**Sus scrofa LOC100517145 (Complement C3)**

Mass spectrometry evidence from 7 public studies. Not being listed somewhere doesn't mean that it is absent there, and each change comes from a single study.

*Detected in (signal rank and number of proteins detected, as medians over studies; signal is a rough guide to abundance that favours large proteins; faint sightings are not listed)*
  blood serum; #140 of 320 (1 study)
  granulosa cells; #1600 of 3700 (2 studies, 580 to 2600)
  lung; #3700 of 6100 (1 study)
  pituitary gland; #4000 of 6400 (1 study)

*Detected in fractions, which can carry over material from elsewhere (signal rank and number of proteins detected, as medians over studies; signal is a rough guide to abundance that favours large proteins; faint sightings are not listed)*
  blood serum, depleted of abundant proteins; #68 of 390 (1 study)
  blood plasma, depleted of abundant proteins; #130 of 1100 (1 study)

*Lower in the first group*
  abdominal sepsis with early APRV vs sham laparotomy [blood plasma of female Yorkshire pigs depleted of abundant proteins, 36 h into the experiment]: 2.5x (n=4)